== Chlorocebus sabaeus SFXN3, Sidoreflexin [A0A0D9QZR4] ==

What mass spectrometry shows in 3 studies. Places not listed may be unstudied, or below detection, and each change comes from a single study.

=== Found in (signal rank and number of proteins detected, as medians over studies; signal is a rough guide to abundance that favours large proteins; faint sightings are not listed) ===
- COS-7 cells  rank 2100 of 7900 (1 study)
- Vero E6 cells (Chlorocebus sabaeus with Severe acute respiratory syndrome coronavirus 2)  rank 1800 of 5300 (2 studies, 670 to 2800)
- Vero E6 cells  rank 2600 of 6100 (1 study)